== VIT_08s0007g01670 – 60S ribosomal protein L35a-1, Vitis vinifera ==

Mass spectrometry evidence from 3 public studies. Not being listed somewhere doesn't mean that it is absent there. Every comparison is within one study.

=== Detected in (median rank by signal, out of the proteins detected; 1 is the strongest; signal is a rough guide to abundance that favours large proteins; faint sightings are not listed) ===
• leaf petiole — #170 of 3900 (1 study)
• leaf petiole (Vitis vinifera with Grapevine red blotch virus) — #200 of 4000 (1 study)
• leaf (Vitis vinifera with Grapevine red blotch virus) — #790 of 2400 (1 study)
• young leaf (Vitis vinifera with Grapevine red blotch virus) — #860 of 2400 (1 study)
• young leaf — #870 of 2400 (1 study)
• leaf — #880 of 2300 (1 study)
• berry skin — #590 of 1000 (1 study)
• berry skin (Vitis vinifera with Vitis berlandieri with Vitis riparia) — #600 of 1000 (1 study)

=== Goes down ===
• berry mesocarp of Niagara Rosada grapevine; post-veraison vs pre-veraison: quantified only in Pre-veraison (n=3)
• berry mesocarp of Niagara Rosada grapevine; post-veraison vs veraison: quantified only in Veraison (n=3)